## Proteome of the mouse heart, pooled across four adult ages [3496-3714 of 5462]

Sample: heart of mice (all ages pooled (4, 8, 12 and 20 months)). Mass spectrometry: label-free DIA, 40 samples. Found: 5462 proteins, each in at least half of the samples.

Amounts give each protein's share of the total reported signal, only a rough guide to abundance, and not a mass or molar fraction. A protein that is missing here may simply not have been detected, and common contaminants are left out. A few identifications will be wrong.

Skt [A2AQ25]: 5.5 ppm; Lmod3 [E9QA62]: 5.5 ppm; Ero1a [Q8R180]: 5.5 ppm; Ppfibp1 [Q8C8U0]: 5.5 ppm; Sf3b5 [Q923D4]: 5.5 ppm; Pck2 [Q8BH04]: 5.5 ppm; Gca [Q8VC88]: 5.5 ppm; Ube2g1 [P62254]: 5.5 ppm.
Trmt10c [Q3UFY8]: 5.5 ppm; Cert1 [Q9EQG9]: 5.4 ppm; Nup214 [Q80U93]: 5.4 ppm; Cnrip1 [Q5M8N0]: 5.4 ppm; Sirt4 [Q8R216]: 5.4 ppm; Nectin2 [P32507]: 5.4 ppm; Naa50 [Q6PGB6]: 5.4 ppm; Arfip1 [G5E8V9]: 5.4 ppm.
Gbp2 [Q9Z0E6]: 5.4 ppm; Isoc2b [Q9DCC7]: 5.4 ppm; Arih2 [Q9Z1K6]: 5.4 ppm; Nucks1 [Q80XU3]: 5.4 ppm, detected in 39 of 40; Aldh16a1 [Q571I9]: 5.4 ppm; Hnrnpll [Q921F4]: 5.4 ppm; Sigmar1 [O55242]: 5.4 ppm; Kctd12b [Q8C7J6]: 5.4 ppm.
Mcfd2 [Q8K5B2]: 5.4 ppm; Drg2 [Q9QXB9]: 5.4 ppm; Exosc10 [P56960]: 5.4 ppm, detected in 38 of 40; Pgam5 [Q8BX10]: 5.4 ppm; Alkbh7 [Q9D6Z0]: 5.4 ppm; Rprd1b [Q9CSU0]: 5.4 ppm; Jmjd7 [P0C872]: 5.4 ppm; Ddrgk1 [Q80WW9]: 5.4 ppm.
Vkorc1l1 [Q6TEK5]: 5.4 ppm; Ikbkg [O88522]: 5.4 ppm, detected in 38 of 40; Ubr3 [Q5U430]: 5.4 ppm; D2hgdh [Q8CIM3]: 5.4 ppm; Lmtk2 [Q3TYD6]: 5.4 ppm; Nek7 [Q9ES74]: 5.4 ppm; Psmb10 [O35955]: 5.3 ppm; Tnpo3 [Q6P2B1]: 5.3 ppm.
S100a8 [P27005]: 5.3 ppm, detected in 28 of 40; Fkbp9 [Q9Z247]: 5.3 ppm; Gab1 [Q9QYY0]: 5.3 ppm; Rgn [Q64374]: 5.3 ppm; Ptpmt1 [Q66GT5]: 5.3 ppm; Eps15 [P42567]: 5.3 ppm; Dgke [Q9R1C6]: 5.3 ppm; Ebp [P70245]: 5.3 ppm.
Ifit3 [Q64345]: 5.3 ppm; Lyrm1 [Q9CQB7]: 5.3 ppm; Zc3h15 [Q3TIV5]: 5.3 ppm; Ralgapa1 [Q6GYP7]: 5.3 ppm; Ranbp2 [Q9ERU9]: 5.3 ppm; F12 [Q80YC5]: 5.3 ppm; Mt2 [P02798]: 5.3 ppm; Cox4i2 [Q91W29]: 5.3 ppm.
Vps45 [P97390]: 5.3 ppm; Pnkp [Q9JLV6]: 5.3 ppm, detected in 38 of 40; Svip [Q3UZP4]: 5.3 ppm; Dip2b [Q3UH60]: 5.3 ppm; Pym1 [Q8CHP5]: 5.3 ppm; Commd1 [Q8K4M5]: 5.3 ppm; Rock1 [P70335]: 5.3 ppm; Angel2 [Q8K1C0]: 5.2 ppm.
Nubp1 [Q9R060]: 5.2 ppm; Stambp [Q9CQ26]: 5.2 ppm, detected in 25 of 40; Vps36 [Q91XD6]: 5.2 ppm; Atp1b2 [P14231]: 5.2 ppm, detected in 38 of 40; Cdk5rap3 [Q99LM2]: 5.2 ppm; Rpa2 [Q62193]: 5.2 ppm; Selenom [Q8VHC3]: 5.2 ppm; Gng11 [P61953]: 5.2 ppm.
Prpf4 [Q9DAW6]: 5.2 ppm; Ppp1r14b [Q62084]: 5.2 ppm; Prkaa1 [Q5EG47]: 5.2 ppm; Mta2 [Q9R190]: 5.2 ppm; Slfn5 [Q8CBA2]: 5.2 ppm; Ppp1cc [P63087]: 5.2 ppm, detected in 35 of 40; Pcsk1n [Q9QXV0]: 5.2 ppm; Cyp2d22 [Q9JKY7]: 5.2 ppm.
Slc25a1 [Q8JZU2]: 5.2 ppm; Dock9 [Q8BIK4]: 5.2 ppm; Nudt17 [Q9CWD3]: 5.2 ppm; C8a [Q8K182]: 5.2 ppm; Abcf3 [Q8K268]: 5.2 ppm; Tmem161a [Q8VCA6]: 5.2 ppm, detected in 36 of 40; Lcat [P16301]: 5.2 ppm, detected in 36 of 40; Cmtm6 [Q9CZ69]: 5.1 ppm.
Tmbim6 [Q9D2C7]: 5.1 ppm; Tbc1d24 [Q3UUG6]: 5.1 ppm; C9 [P06683]: 5.1 ppm; Khk [P97328]: 5.1 ppm; Babam2 [Q8K3W0]: 5.1 ppm; Mtor [Q9JLN9]: 5.1 ppm; Nek9 [Q8K1R7]: 5.1 ppm; Bad [Q61337]: 5.1 ppm.
Nup54 [Q8BTS4]: 5.1 ppm; Scamp2 [Q9ERN0]: 5.1 ppm; Pex10 [B1AUE5]: 5.1 ppm, detected in 32 of 40; Ube2h [P62257]: 5.1 ppm; Tmem53 [Q9D0Z3]: 5.1 ppm; Csad [Q9DBE0]: 5.1 ppm; Ythdf3 [Q8BYK6]: 5.1 ppm; Nherf1 [P70441]: 5.1 ppm.
Cog5 [Q8C0L8]: 5.1 ppm; Snap29 [Q9ERB0]: 5.1 ppm; Igkv8-28 [A0A075B5N3]: 5.1 ppm; Itih5 [Q8BJD1]: 5.1 ppm; Tmem41b [Q8K1A5]: 5.1 ppm, detected in 39 of 40; Rab3b [Q9CZT8]: 5.1 ppm, detected in 35 of 40; Strip2 [Q8C9H6]: 5 ppm; Pcm1 [Q9R0L6]: 5 ppm.
Creld2 [Q9CYA0]: 5 ppm; Cstf2 [Q8BIQ5]: 5 ppm; Ufl1 [Q8CCJ3]: 5 ppm; Mettl26 [Q9DCS2]: 5 ppm; Gba1 [P17439]: 5 ppm; Slc25a15 [Q9WVD5]: 5 ppm; Nkain4 [Q9JMG4]: 5 ppm, detected in 39 of 40; Adss2 [P46664]: 5 ppm.
Pde1c [Q64338]: 5 ppm; Rrm2b [Q6PEE3]: 5 ppm; Cdc42ep1 [Q91W92]: 5 ppm; Babam1 [Q3UI43]: 5 ppm; Tor1b [Q9ER41]: 5 ppm; Aip [O08915]: 5 ppm; P4ha2 [Q60716]: 5 ppm; Chac2 [Q9CQG1]: 5 ppm, detected in 38 of 40.
Osgep [Q8BWU5]: 5 ppm; Txnip [Q8BG60]: 5 ppm; Mustn1 [Q99JI1]: 5 ppm; Xpo7 [Q9EPK7]: 5 ppm; Dab2 [P98078]: 5 ppm; Gabarapl2 [P60521]: 5 ppm, detected in 37 of 40; Man2b1 [O09159]: 5 ppm; Mvk [Q9R008]: 5 ppm.
Hycc1 [Q6P9N1]: 5 ppm; Gpm6b [P35803]: 5 ppm, detected in 39 of 40; Qtrt1 [Q9JMA2]: 5 ppm; Fam177a1 [Q8BR63]: 4.9 ppm, detected in 39 of 40; Gbp7 [Q91Z40]: 4.9 ppm; Mblac2 [Q8BL86]: 4.9 ppm; Igkv16-104 [A0A0B4J1I1]: 4.9 ppm; Fam20b [Q8VCS3]: 4.9 ppm.
Styxl2 [Q148W8]: 4.9 ppm; Ntaq1 [Q80WB5]: 4.9 ppm; Gnl1 [P36916]: 4.9 ppm; Trrap [Q80YV3]: 4.9 ppm; Nfix [P70257]: 4.9 ppm; Swap70 [Q6A028]: 4.9 ppm; Cdc42bpb [Q7TT50]: 4.9 ppm; Tmem41a [Q9D8U2]: 4.9 ppm, detected in 39 of 40.
Serpina10 [Q8R121]: 4.9 ppm; Faf2 [Q3TDN2]: 4.9 ppm; Q8C3W1 (Uncharacterized protein C1orf198 homolog): 4.9 ppm; Dmac2 [Q9D7K5]: 4.9 ppm; Aars2 [Q14CH7]: 4.9 ppm; Use1 [Q9CQ56]: 4.9 ppm; Spryd7 [Q3TFQ1]: 4.9 ppm; Smc1a [Q9CU62]: 4.9 ppm.
Hook1 [Q8BIL5]: 4.9 ppm; Ap3d1 [O54774]: 4.9 ppm; Kif1b [Q60575]: 4.9 ppm; Efhd2 [Q9D8Y0]: 4.9 ppm; Serinc1 [Q9QZI8]: 4.9 ppm; Commd6 [Q3V4B5]: 4.8 ppm; Antxr2 [Q6DFX2]: 4.8 ppm; Htatsf1 [Q8BGC0]: 4.8 ppm.
Slc25a24 [Q8BMD8]: 4.8 ppm, detected in 39 of 40; Tbcd [Q8BYA0]: 4.8 ppm; Trappc12 [Q8K2L8]: 4.8 ppm; Ankrd17 [Q99NH0]: 4.8 ppm; Cfdp1 [O88271]: 4.8 ppm, detected in 39 of 40; Ugdh [O70475]: 4.8 ppm; Itsn1 [Q9Z0R4]: 4.8 ppm; Mbl2 [P41317]: 4.8 ppm, detected in 39 of 40.
Ap3m1 [Q9JKC8]: 4.8 ppm; Plekha6 [Q7TQG1]: 4.8 ppm; Ccser2 [Q3UHI0]: 4.8 ppm; Habp4 [Q9JKS5]: 4.8 ppm, detected in 39 of 40; Mbl1 [P39039]: 4.8 ppm; Mettl9 [Q9EPL4]: 4.8 ppm; Rabgap1 [A2AWA9]: 4.8 ppm; Spcs3 [Q6ZWQ7]: 4.8 ppm, detected in 37 of 40.
Eif2b4 [Q61749]: 4.8 ppm; Bcl2l1 [Q64373]: 4.8 ppm; Sf3b4 [Q8QZY9]: 4.8 ppm; Lrrc8c [Q8R502]: 4.8 ppm; Khdrbs3 [Q9R226]: 4.7 ppm, detected in 38 of 40; Ublcp1 [Q8BGR9]: 4.7 ppm; Ppp6r2 [Q8R3Q2]: 4.7 ppm; Igfals [P70389]: 4.7 ppm.
Serpinf1 [P97298]: 4.7 ppm; Yrdc [Q3U5F4]: 4.7 ppm, detected in 39 of 40; Yipf3 [Q3UDR8]: 4.7 ppm, detected in 39 of 40; Wdsub1 [Q9D0I6]: 4.7 ppm; Pfkfb1 [P70266]: 4.7 ppm; Sardh [Q99LB7]: 4.7 ppm; Fkbp10 [Q61576]: 4.7 ppm; Myh3 [P13541]: 4.7 ppm, detected in 26 of 40.
Chmp7 [Q8R1T1]: 4.7 ppm; Sparc [P07214]: 4.7 ppm; Igtp [Q9DCE9]: 4.7 ppm; Arrb1 [Q8BWG8]: 4.7 ppm; Ostm1 [Q8BGT0]: 4.7 ppm; Abcg2 [Q7TMS5]: 4.7 ppm; Rbm42 [Q91V81]: 4.7 ppm; Ptpn12 [P35831]: 4.7 ppm.
Rsf1 [E9PWW9]: 4.7 ppm; Nisch [Q80TM9]: 4.6 ppm; Dctpp1 [Q9QY93]: 4.6 ppm; Map2k3 [O09110]: 4.6 ppm; Degs1 [O09005]: 4.6 ppm, detected in 33 of 40; Wdr26 [Q8C6G8]: 4.6 ppm; Sts [P50427]: 4.6 ppm; Hmcn1 [D3YXG0]: 4.6 ppm, detected in 22 of 40.
Gripap1 [Q8VD04]: 4.6 ppm; Map1lc3b [Q9CQV6]: 4.6 ppm; Pkn1 [P70268]: 4.6 ppm.